== Colonic oxylipins in wild-type female mice on high-fat versus low-fat diet ==

Female wild-type (Pla2g10+/+) mice were fed a high-fat or a low-fat diet for 24 weeks. Their colons were then profiled for oxygenated fatty acid metabolites by targeted LC-MS/MS. The study itself centres on secreted phospholipase A2 group X, a colonic epithelial enzyme that releases polyunsaturated fatty acids from membrane phospholipids; this comparison shows the effect of diet alone in normal mice.

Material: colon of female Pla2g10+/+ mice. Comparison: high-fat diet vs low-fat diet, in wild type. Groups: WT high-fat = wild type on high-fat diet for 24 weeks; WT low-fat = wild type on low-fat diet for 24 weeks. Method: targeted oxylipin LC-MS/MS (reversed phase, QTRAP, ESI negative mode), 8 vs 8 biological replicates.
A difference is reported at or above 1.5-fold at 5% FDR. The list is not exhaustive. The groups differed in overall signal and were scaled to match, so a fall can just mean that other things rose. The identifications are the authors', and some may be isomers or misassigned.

Of 31 compounds tested, 8 were higher and 6 lower in “WT high-fat” than in “WT low-fat”.

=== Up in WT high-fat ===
molecule	factor	consistent_replicates	q
PGD2	3.8×	7/8	0.001
PGE2	3.4×	8/8	0.001
TXB2	2.7×	8/8	0.005
6-keto-PGF1a	2.6×	8/8	0.001
PGF2a	2.6×	8/8	0.002
12-HHTrE	2.5×	8/8	0.004
15-HETE	2.1×	8/8	0.01
12-HETE	2×	8/8	0.006

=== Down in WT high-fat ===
molecule	factor	consistent_replicates	q
15-HEPE	7.4×	7/7	0.001
17,18-DiHETE	5.1×	8/8	0.0006
12-HEPE	4.1×	8/8	0.0006
16-HDoHE	4.1×	8/8	0.002
12,13-DiHOME	3×	8/8	0.001
18-HEPE	2.7×	8/8	0.002

Several arachidonic acid cyclooxygenase products rise on the high-fat diet: PGD2, PGE2, PGF2a, TXB2 and the prostacyclin breakdown product 6-keto-PGF1a. Metabolites of the omega-3 fatty acids EPA and DHA fall, including 15-HEPE, 12-HEPE, 18-HEPE, 17,18-DiHETE and 16-HDoHE. This pattern probably reflects the different fatty acid make-up of the two diets as well as any inflammatory change.